Dnajc6 – Auxilin in Rattus norvegicus

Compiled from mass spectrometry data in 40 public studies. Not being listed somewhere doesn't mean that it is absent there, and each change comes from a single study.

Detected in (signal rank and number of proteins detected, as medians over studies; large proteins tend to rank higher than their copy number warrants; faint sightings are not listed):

- neocortex  rank 310 of 3300 (1 study)
- visual cortex  rank 250 of 1900 (1 study)
- medial amygdala  rank 420 of 4500 (1 study)
- frontal cortex  rank 520 of 5800 (2 studies, 220 to 830)
- cerebellum molecular layer  rank 510 of 5100 (1 study)
- hippocampus  rank 510 of 4200 (10 studies, middle half 370 to 600)
- cerebellar white matter  rank 570 of 4900 (1 study)
- neurointermediate lobe of pituitary  rank 740 of 7400 (2 studies, 690 to 790)
- cerebral cortex  rank 560 of 3900 (1 study)
- nucleus accumbens  rank 890 of 5900 (2 studies, 590 to 1200)
- medial prefrontal cortex  rank 790 of 4500 (1 study)
- spinal cord  rank 990 of 6700 (2 studies, 620 to 1400)
- INS-1E cells  rank 1200 of 10000 (1 study)
- brain  rank 720 of 3300 (5 studies, 290 to 1200)
- cortical neurons  rank 820 of 3300 (2 studies, 720 to 920)
- trigeminal ganglion  rank 1000 of 4800 (1 study)
- spinal dorsal horn  rank 750 of 1700 (1 study)
- INS-1 cells  rank 2200 of 5000 (1 study)
- cultured neuronal cells  rank 2800 of 6300 (1 study)
- kidney tubules  rank 2800 of 5900 (1 study)

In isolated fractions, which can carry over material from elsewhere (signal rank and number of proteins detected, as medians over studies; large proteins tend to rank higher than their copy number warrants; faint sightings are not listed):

- frontal cortex, synaptosomes  rank 220 of 6700 (1 study)
- brain, synaptic vesicles  rank 280 of 2300 (2 studies, 250 to 320)
- hippocampus, synaptoneurosomes  rank 370 of 3800 (1 study)
- hippocampus, synaptosomes  rank 370 of 2100 (1 study)
- striatum, membranes  rank 470 of 2400 (1 study)
- INS-1E cells, cytoplasm  rank 840 of 6800 (1 study)
- INS-1E cells, nucleus  rank 2600 of 9300 (1 study)
- INS-1E cells, membranes  rank 2700 of 9300 (1 study)

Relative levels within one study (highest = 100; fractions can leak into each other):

- fractions of INS-1E cells: cytoplasm 100, whole 53, nucleus 19, membranes 17

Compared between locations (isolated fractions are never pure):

- brain vs liver, in Rattus norvegicus: quantified only in brain (n=3)
- membrane fraction vs total lysate, in Rattus norvegicus INS-1E cells: 3.9× lower (n=3)
- nucleus vs total lysate, in Rattus norvegicus INS-1E cells: 2.9× lower (n=3)

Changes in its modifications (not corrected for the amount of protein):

- S564 phosphorylation (D4A0I5): hyperosmotic stress vs untreated, in differentiated rat L6 myotubes: 1.9× lower (n=3)
- S568 phosphorylation (D4A0I5): hyperosmotic stress vs untreated, in differentiated rat L6 myotubes: 1.9× lower (n=3)